== Uncharacterized protein (CELE_K07A1.17) in Caenorhabditis elegans [Q09EE6] ==

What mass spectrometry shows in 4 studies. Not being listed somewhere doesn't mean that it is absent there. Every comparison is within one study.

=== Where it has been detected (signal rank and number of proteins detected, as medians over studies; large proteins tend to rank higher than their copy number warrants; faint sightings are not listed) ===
* whole body | rank 2900 of 5100 (3 studies, 2100 to 3600)

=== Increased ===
* tif-1A RNAi vs control RNAi at adult day 12, in whole adult Caenorhabditis elegans worms fed E. coli HT115: 1.5-fold (n=5)

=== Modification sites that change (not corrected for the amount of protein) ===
* K179 ubiquitination (diGly remnant on lysine) (Q09EE6): rpn-6 RNAi vs empty-vector RNAi, in whole day-5 adult Caenorhabditis elegans worms: 4.7-fold lower (n=3)